**Tbcel, Tubulin-specific chaperone cofactor E-like protein, Rattus norvegicus**

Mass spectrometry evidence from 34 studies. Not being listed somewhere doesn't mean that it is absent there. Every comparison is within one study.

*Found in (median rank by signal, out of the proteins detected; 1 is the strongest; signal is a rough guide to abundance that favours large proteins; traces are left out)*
spermatids | no. 900 of 4200 (1 study)
spermatocytes | no. 960 of 4300 (1 study)
testis | no. 950 of 3000 (4 studies, 780 to 1700)
lateral septum | no. 1500 of 3800 (1 study)
Sertoli cells | no. 1700 of 4400 (1 study)
kidney | no. 2300 of 7300 (3 studies, 2300 to 4700)
hippocampus | no. 2500 of 6800 (4 studies, 2100 to 3100)
cerebellar white matter | no. 2300 of 4900 (1 study)
neurointermediate lobe of pituitary | no. 2800 of 7400 (2 studies, 2400 to 3200)
lung | no. 2900 of 7600 (2 studies, 2300 to 3400)
cerebellum molecular layer | no. 2500 of 5100 (1 study)
brain | no. 2800 of 6100 (2 studies, 2700 to 2800)
trigeminal ganglion | no. 2500 of 4800 (1 study)
spinal cord | no. 2900 of 6200 (3 studies, 260 to 3700)
primitive heart tube | no. 3200 of 7100 (1 study)
INS-1 cells | no. 2800 of 5000 (1 study)
cardiomyocytes | no. 2600 of 4000 (1 study)
frontal cortex | no. 3100 of 5800 (2 studies)
INS-1E cells | no. 4100 of 10000 (1 study)
right ventricle | no. 3300 of 5300 (1 study)
left atrium | no. 3400 of 5600 (1 study)
left ventricle | no. 3400 of 5400 (1 study)
right atrium | no. 3500 of 5700 (1 study)
kidney tubules | no. 3600 of 5900 (1 study)
heart primordium | no. 4100 of 7200 (1 study)
heart | no. 3900 of 6500 (2 studies, 3800 to 4000)
cultured neuronal cells | no. 4300 of 6300 (1 study)
bone marrow mesenchymal stromal cells | no. 5000 of 7300 (1 study)

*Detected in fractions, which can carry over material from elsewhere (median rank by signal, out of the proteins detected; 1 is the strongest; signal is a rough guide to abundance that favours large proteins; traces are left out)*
INS-1E cells, cytoplasm | no. 2000 of 6800 (1 study)

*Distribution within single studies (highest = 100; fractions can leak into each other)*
testis 100, kidney 24, lung 21
fractions of INS-1E cells: cytoplasm 100, whole 34, nucleus 2

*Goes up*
membrane-enriched fraction of rat L6 myoblast cell line differentiated into myotubes | 7-day myotubes vs undifferentiated myoblasts | 1.5-fold (n=3)

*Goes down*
colonic epithelial cells isolated from male Wistar Munich rats | bile acid diet (1% w/w, 10 days) vs control diet | 1.3-fold (n=5)

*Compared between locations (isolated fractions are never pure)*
Rattus norvegicus INS-1E cells | cytoplasm vs total lysate | 2.1-fold higher (n=3)
Rattus norvegicus INS-1E cells | nucleus vs total lysate | 21-fold lower (n=3)
Rattus norvegicus | testis vs liver, both fresh frozen | 6.7-fold higher (n=4)
Rattus norvegicus | testis vs kidney | 4.2-fold higher (n=4)